**Aldose 1-epimerase (BcDNA:GH08902), Drosophila melanogaster**

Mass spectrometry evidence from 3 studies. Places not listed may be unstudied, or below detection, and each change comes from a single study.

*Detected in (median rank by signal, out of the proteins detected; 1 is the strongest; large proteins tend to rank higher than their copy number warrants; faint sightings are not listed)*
  testis  no. 440 of 5700 (1 study)
  midgut  no. 770 of 2400 (1 study)
  head  no. 2300 of 5300 (1 study)